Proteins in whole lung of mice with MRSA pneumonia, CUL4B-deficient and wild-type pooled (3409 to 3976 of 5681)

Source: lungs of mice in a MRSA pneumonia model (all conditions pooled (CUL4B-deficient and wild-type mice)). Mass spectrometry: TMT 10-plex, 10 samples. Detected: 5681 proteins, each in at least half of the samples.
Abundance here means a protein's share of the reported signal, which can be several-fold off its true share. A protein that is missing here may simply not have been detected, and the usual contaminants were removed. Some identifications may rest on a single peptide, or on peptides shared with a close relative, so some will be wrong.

gene_name	protein	abundance (ppm)
Ints3	Integrator complex subunit 3	30
Mlkl	Mixed lineage kinase domain-like protein	30
Caskin2	Caskin-2	30
Cln5	Bis(monoacylglycero)phosphate synthase CLN5	30
Cox7a2	Cytochrome c oxidase subunit 7A2, mitochondrial	30
Mfge8	Lactadherin	30
Rnaseh2b	Ribonuclease H2 subunit B	30
Ghitm	Growth hormone-inducible transmembrane protein	30
Gng5	Guanine nucleotide-binding protein G(I)/G(S)/G(O) subunit gamma-5	30
Cdkn1b	Cyclin-dependent kinase inhibitor 1B	30
Klhl41	Kelch-like protein 41	30
2210010C04Rik	RIKEN cDNA 2210010C04 gene	30
Sf3b4	Splicing factor 3B subunit 4	30
Nid2	Nidogen-2	30
Itgb5	Integrin beta	30
Grwd1	Glutamate-rich WD repeat-containing protein 1	30
Dhx30	RNA helicase	30
Rabl6	Rab-like protein 6	30
Acbd6	Acyl-CoA-binding domain-containing protein 6	30
Rpl35	Large ribosomal subunit protein uL29	30
Mrpl19	Large ribosomal subunit protein bL19m	30
Faf1	FAS-associated factor 1	29
Csf1r	Macrophage colony-stimulating factor 1 receptor	29
Lrrk2	Leucine-rich repeat serine/threonine-protein kinase 2	29
Ube2z	Ubiquitin-conjugating enzyme E2 Z	29
Ncln	BOS complex subunit NCLN	29
Serhl	Serine hydrolase-like protein	29
Ighv5-16	Immunoglobulin heavy variable 5-16	29
Arhgef18	Rho guanine nucleotide exchange factor 18	29
Pts	6-pyruvoyl tetrahydrobiopterin synthase	29
Tsc22d1	TSC22 domain family protein 1	29
Aftph	Aftiphilin	29
Pik3cb	Phosphatidylinositol 4,5-bisphosphate 3-kinase catalytic subunit beta isoform	29
Q8VE95	UPF0598 protein C8orf82 homolog	29
Aldh18a1	Delta-1-pyrroline-5-carboxylate synthase	29
Fbxo6	F-box only protein 6	29
Usp10	Ubiquitin carboxyl-terminal hydrolase 10	29
P10404	MLV-related proviral Env polyprotein	29
Lpin2	Phosphatidate phosphatase LPIN2	29
Lsm7	U6 snRNA-associated Sm-like protein LSm7	29
Mblac1	Metallo-beta-lactamase domain-containing protein 1	29
Dcaf1	DDB1- and CUL4-associated factor 1	29
Saa4	Serum amyloid A-4 protein	29
Clec3b	C-type lectin domain family 3, member b	29
Ralgapa2	Ral GTPase-activating protein subunit alpha-2	29
Nenf	Neudesin	29
Sympk	Symplekin	29
Iscu	Iron-sulfur cluster assembly enzyme ISCU	29
Elp4	Elongator complex protein 4	29
U2surp	U2 snRNP-associated SURP motif-containing protein	29
Rpl37	Large ribosomal subunit protein eL37	29
Dpm1	Dolichol-phosphate mannosyltransferase subunit 1	29
Zfyve21	Zinc finger FYVE domain-containing protein 21	29
Ubxn4	UBX domain-containing protein 4	29
Gypa	Glycophorin-A	29
Mtor	Serine/threonine-protein kinase mTOR	28
Plpp3	Phospholipid phosphatase 3	28
Ighv1-76	Immunoglobulin heavy variable 1-76	28
Galt	Galactose-1-phosphate uridylyltransferase	28
Rabif	Guanine nucleotide exchange factor MSS4	28
Tra2a	Transformer-2 protein homolog alpha	28
Dip2c	Disco-interacting protein 2 homolog C	28
Mvk	Mevalonate kinase	28
Pde4d	3',5'-cyclic-AMP phosphodiesterase 4D	28
Sec11a	Signal peptidase complex catalytic subunit SEC11	28
Plod3	Multifunctional procollagen lysine hydroxylase and glycosyltransferase LH3	28
Banf1	Barrier-to-autointegration factor	28
Pacsin3	Protein kinase C and casein kinase II substrate protein 3	28
Golm1	Golgi membrane protein 1	28
Selenoo	Protein adenylyltransferase SelO, mitochondrial	28
Nemf	Ribosome quality control complex subunit NEMF	28
Ergic1	Endoplasmic reticulum-Golgi intermediate compartment protein 1	28
Spn	Leukosialin	28
Kras	GTPase KRas	28
Rbms2	RNA-binding motif, single-stranded-interacting protein 2	28
Taf15	TAF15 RNA polymerase II, TATA box binding protein (TBP)-associated factor	28
Tmem119	Transmembrane protein 119	28
Paf1	RNA polymerase II-associated factor 1 homolog	28
Fhip2a	FHF complex subunit HOOK interacting protein 2A	28
Epb41l3	Band 4.1-like protein 3	28
Mtnd5	NADH-ubiquinone oxidoreductase chain 5	28
Lcat	Phosphatidylcholine-sterol acyltransferase	28
Igkv5-39	Immunoglobulin kappa variable 5-39	28
Epn1	Epsin-1	28
Acot1	Acyl-coenzyme A thioesterase 1	28
Dtd1	D-aminoacyl-tRNA deacylase 1	28
Bcl2l1	Apoptosis regulator Bcl-X	28
Smyd1	Histone-lysine N-methyltransferase Smyd1	28
Atp5pf	ATP synthase peripheral stalk subunit F6, mitochondrial	28
Arhgap4	Rho GTPase-activating protein 4	28
Dnajc11	DnaJ homolog subfamily C member 11	28
Adap1	ArfGAP with dual PH domains 1	28
Tgfbr3	Transforming growth factor beta receptor type 3	28
Chp1	Calcineurin B homologous protein 1	28
Bckdhb	2-oxoisovalerate dehydrogenase subunit beta, mitochondrial	28
Mrpl27	Large ribosomal subunit protein bL27m	28
Zc3h14	Zinc finger CCCH domain-containing protein 14	28
Timm9	Mitochondrial import inner membrane translocase subunit Tim9	27
Vta1	Vacuolar protein sorting-associated protein VTA1 homolog	27
Cldn18	Claudin-18	27
Amt	Aminomethyltransferase, mitochondrial	27
Smarcd2	SWI/SNF-related matrix-associated actin-dependent regulator of chromatin subfamily D member 2	27
Dap3	28S ribosomal protein S29, mitochondrial	27
Cth	Cystathionine gamma-lyase	27
Iqgap2	Ras GTPase-activating-like protein IQGAP2	27
Ocrl	Inositol polyphosphate 5-phosphatase OCRL	27
Synrg	Synergin gamma	27
Gnmt	Glycine N-methyltransferase	27
Atad3a	ATPase family AAA domain-containing protein 3A	27
Tbcc	Tubulin-specific chaperone C	27
Mal2	Protein MAL2	27
Cdc42ep1	Cdc42 effector protein 1	27
Rmc1	Regulator of MON1-CCZ1 complex	27
Gnpat	Dihydroxyacetone phosphate acyltransferase	27
Nbeal2	Neurobeachin-like protein 2	27
Stfa2l1	Stefin A2-like 1	27
Luzp1	Leucine zipper protein 1	27
Pnpt1	Polyribonucleotide nucleotidyltransferase 1, mitochondrial	27
Wdr82	WD repeat-containing protein 82	27
Mrps27	Small ribosomal subunit protein mS27	27
Epn3	Epsin-3	27
Agap3	Arf-GAP with GTPase, ANK repeat and PH domain-containing protein 3	27
Cmtm6	CKLF-like MARVEL transmembrane domain-containing protein 6	27
Ergic2	Endoplasmic reticulum-Golgi intermediate compartment protein 2	27
Baiap2l1	BAR/IMD domain-containing adapter protein 2-like 1	27
Igkv8-28	Immunoglobulin kappa variable 8-28	27
Ylpm1	YLP motif-containing protein 1	27
Exosc8	Exosome complex component RRP43	27
Sh3rf2	E3 ubiquitin-protein ligase SH3RF2	27
Lrrc20	Leucine-rich repeat-containing protein 20	27
Ndufs5	Complex I-15 kDa	27
Gxylt1	Glucoside xylosyltransferase 1	27
Kif13a	Kinesin-like protein KIF13A	27
Tubb2b	Tubulin beta-2B chain	27
H2-Aa	H-2 class II histocompatibility antigen, A-U alpha chain	27
U2af1	Splicing factor U2AF 35 kDa subunit	27
Coq8a	Atypical kinase COQ8A, mitochondrial	27
Rgs14	Regulator of G-protein signaling 14	27
Slc34a2	Sodium-dependent phosphate transport protein 2B	27
Hid1	Protein HID1	27
Synpo	Synaptopodin	27
Nup58	Nucleoporin p58/p45	27
Prkra	Interferon-inducible double-stranded RNA-dependent protein kinase activator A	27
Pkn2	Protein kinase C	27
Myadm	Myeloid-associated differentiation marker	26
Tmx1	Thioredoxin-related transmembrane protein 1	26
Ganc	Neutral alpha-glucosidase C	26
Map2k6	Dual-specificity mitogen-activated protein kinase kinase 6	26
Prodh	Proline dehydrogenase 1, mitochondrial	26
Kcmf1	E3 ubiquitin-protein ligase KCMF1	26
Aup1	Lipid droplet-regulating VLDL assembly factor AUP1	26
Pigk	GPI-anchor transamidase	26
Erg	Transcriptional regulator ERG	26
Aga	N(4)-(beta-N-acetylglucosaminyl)-L-asparaginase	26
Zfpl1	Zinc finger protein-like 1	26
Trappc4	Trafficking protein particle complex subunit 4	26
Gp1ba	Platelet glycoprotein Ib alpha chain	26
Stx4	Syntaxin-4	26
Srsf2	Serine/arginine-rich splicing factor 2	26
Rdh12	Retinol dehydrogenase 12	26
H2ac20	Histone H2A type 2-C	26
Pex14	Peroxisomal membrane protein PEX14	26
Cc2d1a	Coiled-coil and C2 domain-containing protein 1A	26
Map3k20	Mitogen-activated protein kinase kinase kinase 20	26
Cfap20	Cilia- and flagella-associated protein 20	26
Isoc2a	Isochorismatase domain-containing protein 2A	26
Commd9	COMM domain-containing protein 9	26
Ilvbl	2-hydroxyacyl-CoA lyase 2	26
Retnla	Resistin-like alpha	26
Sting1	Stimulator of interferon genes protein	26
Ccdc91	Coiled-coil domain-containing protein 91	26
Cd163	Scavenger receptor cysteine-rich type 1 protein M130	26
Macroh2a1	Core histone macro-H2A.1	26
Casq2	Calsequestrin-2	26
Rfesd	Rieske domain-containing protein	26
Osbpl1a	Oxysterol-binding protein	26
Romo1	Reactive oxygen species modulator 1	26
Usp8	Ubiquitin carboxyl-terminal hydrolase 8	26
Nup50	Nuclear pore complex protein Nup50	26
Capsl	Calcyphosin-like protein	26
Cetn3	Centrin-3	26
Nup205	Nucleoporin 205	26
Ssu72	RNA polymerase II subunit A C-terminal domain phosphatase SSU72	26
Paip2	Polyadenylate-binding protein-interacting protein 2	26
Trim56	E3 ubiquitin-protein ligase TRIM56	26
Mtmr9	Myotubularin-related protein 9	26
Asap1	Arf-GAP with SH3 domain, ANK repeat and PH domain-containing protein 1	26
Tppp	Tubulin polymerization-promoting protein	26
Csnk1d	Casein kinase I isoform delta	25
Thumpd3	tRNA (guanine(6)-N(2))-methyltransferase THUMP3	25
Fcer1g	High affinity immunoglobulin epsilon receptor subunit gamma	25
Isg20	Interferon-stimulated gene 20 kDa protein	25
Atp6v0a1	V-type proton ATPase 116 kDa subunit a 1	25
Tbc1d2	TBC1 domain family member 2A	25
Il33	Interleukin-33	25
Hebp1	Heme-binding protein 1	25
Kpna2	Importin subunit alpha-1	25
Faah	Fatty-acid amide hydrolase 1	25
Igfals	Insulin-like growth factor-binding protein complex acid labile subunit	25
Riok3	Serine/threonine-protein kinase RIO3	25
Fyco1	FYVE and coiled-coil domain-containing protein 1	25
Trp53bp1	Transformation-related protein 53-binding protein 1	25
Phkb	Phosphorylase b kinase regulatory subunit beta	25
Zc3h4	Zinc finger CCCH domain-containing protein 4	25
Fstl1	Follistatin-related protein 1	25
Lsm12	Protein LSM12	25
Tbl1x	F-box-like/WD repeat-containing protein TBL1X	25
Cdc73	Parafibromin	25
Dcaf7	DDB1- and CUL4-associated factor 7	25
Prcp	Lysosomal Pro-X carboxypeptidase	25
Gpx8	Probable glutathione peroxidase 8	25
Bccip	BRCA2 and CDKN1A-interacting protein	25
Foxk1	Forkhead box protein K1	25
Cdk2	Cyclin-dependent kinase 2	25
Emb	Embigin	25
Trim47	E3 ubiquitin-protein ligase TRIM47	25
Tom1l1	TOM1-like protein 1	25
Ano6	Anoctamin-6	25
Adissp	Adipose-secreted signaling protein	25
Ighv7-3	Immunoglobulin heavy variable 7-3	25
Kif2a	Kinesin-like protein KIF2A	25
Mtfr1l	Mitochondrial fission regulator 1-like	25
Ccdc43	Coiled-coil domain-containing protein 43	25
Igkv12-46	Immunoglobulin kappa variable 12-46	25
Hspa13	Heat shock 70 kDa protein 13	25
Rtn4ip1	Reticulon-4-interacting protein 1, mitochondrial	25
Rpa3	Replication protein A 14 kDa subunit	25
Arhgap24	Rho GTPase-activating protein 24	25
Muc1	Mucin-1	25
Nup107	Nuclear pore complex protein Nup107	25
Taco1	Translational activator of cytochrome c oxidase 1	25
P01654	Ig kappa chain V-III region PC 2880/PC 1229	25
Pnpla8	Calcium-independent phospholipase A2-gamma	25
Mepce	7SK snRNA methylphosphate capping enzyme	25
Ivns1abp	Influenza virus NS1A-binding protein homolog	25
Wdfy4	WD repeat- and FYVE domain-containing protein 4	25
Gtf2f2	General transcription factor IIF subunit 2	25
Mxra8	Matrix remodeling-associated protein 8	25
Dtna	Dystrobrevin	25
Ltbp1	Latent-transforming growth factor beta-binding protein 1	24
Rufy1	RUN and FYVE domain-containing protein 1	24
Nup155	Nuclear pore complex protein Nup155	24
Slc25a35	Solute carrier family 25 member 35	24
Eif2s3y	Eukaryotic translation initiation factor 2 subunit 3, Y-linked	24
Parp14	Protein mono-ADP-ribosyltransferase PARP14	24
Hpf1	Histone PARylation factor 1	24
Cfap36	Cilia- and flagella-associated protein 36	24
Ppil4	Peptidyl-prolyl cis-trans isomerase-like 4	24
Tusc3	Dolichyl-diphosphooligosaccharide--protein glycosyltransferase subunit TUSC3	24
Ttc1	Tetratricopeptide repeat protein 1	24
Rnf40	E3 ubiquitin protein ligase	24
Efemp2	EGF-containing fibulin-like extracellular matrix protein 2	24
Btk	Tyrosine-protein kinase BTK	24
Tmem165	Putative divalent cation/proton antiporter TMEM165	24
Tprg1l	Tumor protein p63-regulated gene 1-like protein	24
Klc2	Kinesin light chain	24
Pik3cg	Phosphatidylinositol 4,5-bisphosphate 3-kinase catalytic subunit gamma isoform	24
C1qa	Complement C1q subcomponent subunit A	24
Entpd2	Ectonucleoside triphosphate diphosphohydrolase 2	24
Calcoco1	Calcium-binding and coiled-coil domain-containing protein 1	24
Armc6	Armadillo repeat-containing protein 6	24
Nedd4l	E3 ubiquitin-protein ligase	24
Cap2	Adenylyl cyclase-associated protein 2	24
Nt5c3b	7-methylguanosine phosphate-specific 5'-nucleotidase	24
Rraga	Ras-related GTP-binding protein A	24
Dhrs3	Short-chain dehydrogenase/reductase 3	24
AI182371	Expressed sequence AI182371	24
Eri3	ERI1 exoribonuclease 3	24
Mrpl13	Large ribosomal subunit protein uL13m	24
Rab38	Ras-related protein Rab	24
Pdzd2	PDZ domain-containing 2	24
Inpp5a	Inositol-polyphosphate 5-phosphatase	24
Fyb1	FYN-binding protein 1	24
Dpf2	Zinc finger protein ubi-d4	24
Cnot2	CCR4-NOT transcription complex subunit 2	24
Nfia	Nuclear factor 1	24
Gdpgp1	GDP-D-glucose phosphorylase 1	24
Ca5b	Carbonic anhydrase 5B, mitochondrial	23
Acta1	Actin, alpha skeletal muscle	23
Ppp1r18	Phostensin	23
Htatip2	Protein HTATIP2	23
Relch	RAB11-binding protein RELCH	23
Nop58	Nucleolar protein 58	23
Sccpdh	Saccharopine dehydrogenase-like oxidoreductase	23
Mon2	Protein MON2 homolog	23
Dnajb2	DnaJ homolog subfamily B member 2	23
Rab25	Ras-related protein Rab-25	23
Jak1	Tyrosine-protein kinase	23
Nde1	Nuclear distribution protein nudE homolog 1	23
Bri3bp	BRI3-binding protein	23
Ncstn	Nicastrin	23
Yy1	Transcriptional repressor protein YY1	23
Mrps23	Small ribosomal subunit protein mS23	23
Ccdc25	Coiled-coil domain-containing protein 25	23
Wdsub1	WD repeat, SAM and U-box domain-containing protein 1	23
Exoc8	Exocyst complex component 8	23
Map7	Ensconsin	23
Phyhd1	Phytanoyl-CoA dioxygenase domain-containing protein 1	23
Crybg3	Beta/gamma crystallin domain-containing protein 3	23
Gabarap	Gamma-aminobutyric acid receptor-associated protein	23
Rhot1	Mitochondrial Rho GTPase 1	23
Larp4	La-related protein 4	23
Akap9	A-kinase anchor protein 9	23
Aldh1a3	Retinaldehyde dehydrogenase 3	23
Mapk9	Mitogen-activated protein kinase 9	23
Gstm4	Glutathione S-transferase Mu 4	23
Ankle2	Ankyrin repeat and LEM domain-containing protein 2	23
Pdcl3	Phosducin-like protein 3	23
Mki67	Proliferation marker protein Ki-67	23
Filip1l	Filamin A-interacting protein 1-like	23
C5ar1	C5a anaphylatoxin chemotactic receptor 1	23
Rnf181	E3 ubiquitin-protein ligase RNF181	23
Bola3	BolA-like protein 3	23
Hdac3	Histone deacetylase 3	23
Smad2	Mothers against decapentaplegic homolog	23
Uck1	Uridine-cytidine kinase 1	23
Clpx	ATP-dependent Clp protease ATP-binding subunit clpX-like, mitochondrial	23
Cdc42bpa	Non-specific serine/threonine protein kinase	22
Etv6	Transcription factor ETV6	22
Lamtor3	Ragulator complex protein LAMTOR3	22
Nadsyn1	Glutamine-dependent NAD(+) synthetase	22
Specc1l	Cytospin-A	22
Znf207	BUB3-interacting and GLEBS motif-containing protein ZNF207	22
Ptrh2	Peptidyl-tRNA hydrolase 2, mitochondrial	22
Tomm6	Mitochondrial import receptor subunit TOM6 homolog	22
Parn	Poly(A)-specific ribonuclease PARN	22
Slpi	Antileukoproteinase	22
Dlgap5	Disks large-associated protein 5	22
Tnxb	Tenascin XB	22
Vcan	Versican core protein	22
Trmt5	tRNA (guanine(37)-N(1))-methyltransferase	22
Exoc3	Exocyst complex component 3	22
Ripk2	Receptor-interacting serine/threonine-protein kinase 2	22
Stx8	Syntaxin-8	22
Agr2	Anterior gradient protein 2 homolog	22
Thy1	Thy-1 antigen	22
Kank4	KN motif and ankyrin repeat domain-containing protein 4	22
Vsir	V-type immunoglobulin domain-containing suppressor of T-cell activation	22
Cbfb	Core-binding factor subunit beta	22
Isg20l2	Interferon-stimulated 20 kDa exonuclease-like 2	22
Dyrk1a	Dual-specificity kinase	22
Rasa1	RAS p21 protein activator 1	22
Tnnc2	Troponin C, skeletal muscle	22
Arid1b	AT-rich interactive domain-containing protein 1B	22
Dgkz	Diacylglycerol kinase	22
Hdac6	Protein deacetylase HDAC6	22
Ly6c2	Lymphocyte antigen 6C2	22
Scfd2	Sec1 family domain-containing protein 2	22
Igkv6-13	Immunoglobulin kappa variable 6-13	22
Chtop	Chromatin target of PRMT1 protein	22
Ncbp3	Nuclear cap-binding protein subunit 3	22
Serinc3	Serine incorporator 3	22
Ly6g	Lymphocyte antigen 6G	22
Hdac7	Histone deacetylase 7	22
Fmnl2	Formin-like protein 2	22
Scaf11	SR-related CTD-associated factor 11	22
Safb2	Scaffold attachment factor B2	21
Dnah14	Dynein, axonemal, heavy chain 14	21
Gbp5	Guanylate-binding protein 5	21
Slc4a1ap	Solute carrier family 4 (anion exchanger), member 1, adaptor protein	21
Fcgbp	Fc fragment of IgG-binding protein	21
Ralb	Ras-related protein Ral-B	21
Casq1	Calsequestrin-1	21
Yaf2	YY1-associated factor 2	21
Pdp1	[Pyruvate dehydrogenase [acetyl-transferring]]-phosphatase 1, mitochondrial	21
Hars2	Histidine--tRNA ligase, mitochondrial	21
Ighv1-18	Immunoglobulin heavy variable V1-18	21
Smtnl2	Smoothelin-like protein 2	21
Engase	Cytosolic endo-beta-N-acetylglucosaminidase	21
Acvrl1	Activin receptor type-1-like	21
Spp1	Osteopontin	21
Creld1	Protein disulfide isomerase Creld1	21
Cyp20a1	Cytochrome P450 20A1	21
Vps53	Vacuolar protein sorting-associated protein 53 homolog	21
Gzma	Granzyme A	21
Ubr5	E3 ubiquitin-protein ligase UBR5	21
Sh3pxd2a	SH3 and PX domain-containing protein 2A	21
Dynlrb2	Dynein light chain roadblock-type 2	21
Ccl20	C-C motif chemokine 20	21
Snu13	NHP2-like protein 1	21
Sell	L-selectin	21
Osbpl11	Oxysterol-binding protein-related protein 11	21
Mthfsl	5-formyltetrahydrofolate cyclo-ligase	21
Nat9	Alpha/beta-tubulin-N-acetyltransferase 9	21
Poldip2	Polymerase delta-interacting protein 2	21
Sh3glb2	Endophilin-B2	21
Msrb2	Methionine-R-sulfoxide reductase B2, mitochondrial	21
Trim72	Tripartite motif-containing protein 72	21
Dnajc10	DnaJ homolog subfamily C member 10	21
Arxes2	Adipocyte-related X-chromosome expressed sequence 2	21
Ces1e	Carboxylic ester hydrolase	21
Ighv6-3	Immunoglobulin heavy variable 6-3	21
Trappc9	Trafficking protein particle complex subunit 9	21
Nelfe	Negative elongation factor E	21
Plaur	Urokinase plasminogen activator surface receptor	21
Kbtbd11	Kelch repeat and BTB domain-containing protein 11	21
Pla2g7	Platelet-activating factor acetylhydrolase	21
Cpne2	Copine-2	21
Ptpn7	Tyrosine-protein phosphatase non-receptor type 7	21
Masp2	Mannan-binding lectin serine protease 2	21
Ubr7	Putative E3 ubiquitin-protein ligase UBR7	21
Limk2	LIM domain kinase 2	21
Slc43a1	Large neutral amino acids transporter small subunit 3	21
Tmem65	Transmembrane protein 65	21
Kpna6	Importin subunit alpha	21
Mrpl40	Large ribosomal subunit protein mL40	21
Gm50364	Immediate early response 3-interacting protein 1	21
Nr3c1	Glucocorticoid receptor	21
Pdcd4	Programmed cell death protein 4	21
Igkv8-24	Immunoglobulin kappa chain variable 8-24	21
Cd9	CD9 antigen	21
Agfg2	Arf-GAP domain and FG repeat-containing protein 2	21
Ramp2	Receptor activity-modifying protein 2	21
Gpihbp1	Glycosylphosphatidylinositol-anchored high density lipoprotein-binding protein 1	21
Polr2i	DNA-directed RNA polymerase II subunit RPB9	21
Dtymk	Thymidylate kinase	20
Uqcr10	Cytochrome b-c1 complex subunit 9	20
Fcn1	Ficolin-1	20
Arih2	E3 ubiquitin-protein ligase ARIH2	20
Adam17	Disintegrin and metalloproteinase domain-containing protein 17	20
Elapor1	Endosome/lysosome-associated apoptosis and autophagy regulator 1	20
Nfkbie	NF-kappa-B inhibitor epsilon	20
P01819	Ig heavy chain V region MOPC 141	20
Twsg1	Twisted gastrulation protein homolog 1	20
Mup22	Major urinary protein 1	20
Rab34	Ras-related protein Rab-34	20
Map4k2	Mitogen-activated protein kinase kinase kinase kinase 2	20
Clec2d	C-type lectin domain family 2 member D	20
Ciao1	Probable cytosolic iron-sulfur protein assembly protein CIAO1	20
Rab31	RAB31, member RAS oncogene family	20
Clca1	Calcium-activated chloride channel regulator 1	20
Mix23	Protein MIX23	20
Abhd4	(Lyso)-N-acylphosphatidylethanolamine lipase	20
Cnot7	CCR4-NOT transcription complex subunit 7	20
Mrpl10	Large ribosomal subunit protein uL10m	20
Bst2	Bone marrow stromal antigen 2	20
Gtf2f1	General transcription factor IIF subunit 1	20
Tbc1d5	TBC1 domain family member 5	20
Shfl	Shiftless antiviral inhibitor of ribosomal frameshifting protein homolog	20
Rps6ka4	Ribosomal protein S6 kinase alpha-4	20
Mrpl45	Large ribosomal subunit protein mL45	20
Vps13d	Vacuolar protein sorting 13D	20
Pgs1	CDP-diacylglycerol--glycerol-3-phosphate 3-phosphatidyltransferase, mitochondrial	20
Mark2	Non-specific serine/threonine protein kinase	20
Gatad2a	Transcriptional repressor p66 alpha	20
Mipep	Mitochondrial intermediate peptidase	20
Tspan7	Tetraspanin-7	20
Scd1	Acyl-CoA desaturase 1	20
Mapda	N6-Methyl-AMP deaminase	20
Chchd4	Mitochondrial intermembrane space import and assembly protein 40	20
Mlf2	Myeloid leukemia factor 2	20
Ctu2	Cytoplasmic tRNA 2-thiolation protein 2	20
Eno2	Gamma-enolase	20
Ppwd1	Peptidylprolyl isomerase domain and WD repeat-containing protein 1	20
Dnajc24	DnaJ homolog subfamily C member 24	20
Hscb	Iron-sulfur cluster co-chaperone protein HscB	20
Sfr1	Swi5-dependent recombination DNA repair protein 1 homolog	20
Surf4	Surfeit locus protein 4	20
Mocs3	Adenylyltransferase and sulfurtransferase MOCS3	20
Stard13	StAR-related lipid transfer protein 13	20
Map1a	Microtubule-associated protein 1A	20
Sptlc2	Serine palmitoyltransferase 2	19
Dennd4c	DENN domain-containing protein 4C	19
Snx17	Sorting nexin-17	19
Arhgef16	Rho guanine nucleotide exchange factor 16	19
Pttg1ip	Pituitary tumor-transforming gene 1 protein-interacting protein	19
Abhd5	1-acylglycerol-3-phosphate O-acyltransferase ABHD5	19
Rnf7	RING-box protein 2	19
Lig1	DNA ligase	19
Actr5	Actin-related protein 5	19
Serpine1	Plasminogen activator inhibitor 1	19
Afap1l1	Actin filament-associated protein 1-like 1	19
Mad1l1	Mitotic spindle assembly checkpoint protein MAD1	19
Ccdc50	Coiled-coil domain-containing protein 50	19
Rbm28	RNA-binding protein 28	19
Trir	Telomerase RNA component interacting RNase	19
C1qb	Complement C1q subcomponent subunit B	19
Hdac4	Histone deacetylase 4	19
Fam98c	Family with sequence similarity 98, member C	19
Apobec3	DNA dC->dU-editing enzyme APOBEC-3	19
Smndc1	Survival of motor neuron-related-splicing factor 30	19
Mmab	Corrinoid adenosyltransferase MMAB	19
Dock6	Dedicator of cytokinesis protein 6	19
Ap2s1	AP-2 complex subunit sigma	19
Nbeal1	Neurobeachin-like 1	19
Bop1	Ribosome biogenesis protein BOP1	19
Mrps26	Small ribosomal subunit protein mS26	19
Zw10	Centromere/kinetochore protein zw10 homolog	19
Ago3	Protein argonaute-3	19
Nup85	Nuclear pore complex protein Nup85	19
Nup88	Nuclear pore complex protein Nup88	19
Chaf1a	Chromatin assembly factor 1 subunit A	19
P01638	Ig kappa chain V-V region L6	19
Nme3	Nucleoside diphosphate kinase 3	19
Nup214	Nuclear pore complex protein Nup214	19
Ndufa6	NADH dehydrogenase [ubiquinone] 1 alpha subcomplex subunit 6	19
Pirb	Paired immunoglobulin-like receptor B	19
Rtkn2	Rhotekin-2	19
Msrb1	Methionine-R-sulfoxide reductase B1	19
Dnttip1	Deoxynucleotidyltransferase terminal-interacting protein 1	19
Selenoh	Selenoprotein H	19
Ptges	Prostaglandin E synthase	19
Tmem33	Transmembrane protein 33	19
Mia2	Melanoma inhibitory activity protein 2	19
Tnfaip2	Tumor necrosis factor alpha-induced protein 2	19
Pi16	Peptidase inhibitor 16	19
Epb42	Protein 4.2	19
Spg21	Maspardin	19
Slc12a2	Solute carrier family 12 member 2	19
Upk3b	Uroplakin-3b	19
Aspn	Asporin	19
Cavin3	Caveolae-associated protein 3	19
Trp53rkb	Non-specific serine/threonine protein kinase	19
Rufy3	Protein RUFY3	19
L2hgdh	L-2-hydroxyglutarate dehydrogenase, mitochondrial	19
Ms4a4d	Membrane-spanning 4-domains subfamily A member 4D	19
Cwc27	Spliceosome-associated protein CWC27 homolog	19
Srxn1	Sulfiredoxin-1	19
Gga3	ADP-ribosylation factor-binding protein GGA3	18
Igkv6-15	Immunoglobulin kappa variable 6-15	18
Ralbp1	RalA-binding protein 1	18
Pkp2	Plakophilin-2	18
Pcyox1l	Prenylcysteine oxidase 1-like	18
Clec11a	C-type lectin domain family 11 member A	18
Mgst3	Glutathione S-transferase 3, mitochondrial	18
Impact	Protein IMPACT	18
Irf9	Interferon regulatory factor 9	18
Sirt5	NAD-dependent protein deacylase sirtuin-5, mitochondrial	18
Cox7a1	Cytochrome c oxidase subunit 7A1, mitochondrial	18
Dhx36	ATP-dependent DNA/RNA helicase DHX36	18
Micu2	Calcium uptake protein 2, mitochondrial	18
Apon	Apolipoprotein N	18
Nudt16l1	Tudor-interacting repair regulator protein	18
Phf3	PHD finger protein 3	18
Mcc	Mutated in colorectal cancers	18
Trmt6	tRNA (adenine(58)-N(1))-methyltransferase non-catalytic subunit TRM6	18
Itga5	Integrin alpha-5	18
Xpot	Exportin-T	18
Adhfe1	Hydroxyacid-oxoacid transhydrogenase, mitochondrial	18
Maged2	MAGE family member D2	18
Pcbd1	Pterin-4-alpha-carbinolamine dehydratase	18
Nmes1	Normal mucosa of esophagus-specific gene 1 protein	18
Fxyd5	FXYD domain-containing ion transport regulator	18
Snf8	Vacuolar-sorting protein SNF8	18
Tmod2	Tropomodulin-2	18
Rtf2	Replication termination factor 2	18
Lyplal1	Lysophospholipase-like protein 1	18
Dnajb13	DnaJ homolog subfamily B member 13	18
Fam151b	Protein FAM151B	18
Cyth3	Cytohesin-3	18
Dnajb6	DnaJ homolog subfamily B member 6	18
Msln	Mesothelin	18
Pik3cd	Phosphatidylinositol-4,5-bisphosphate 3-kinase	18
Nhsl2	NHS-like protein 2	18
Sigmar1	Sigma non-opioid intracellular receptor 1	18
Pals2	Protein PALS2	18
Txnrd3	Thioredoxin reductase 3	18
Tmsb15l	Thymosin beta 15b-like	18
Gmip	GEM-interacting protein	18
Cask	Peripheral plasma membrane protein CASK	18
Parp9	Protein mono-ADP-ribosyltransferase PARP9	18
Nubp1	Cytosolic Fe-S cluster assembly factor NUBP1	18
Wdr45b	WD repeat domain phosphoinositide-interacting protein 3	18
Gtf2a1	General transcription factor II A, 1	18
Arrdc1	Arrestin domain-containing protein 1	18
Timm50	Mitochondrial import inner membrane translocase subunit TIM50	18
Chkb	Choline/ethanolamine kinase	18
Ppox	Protoporphyrinogen oxidase	18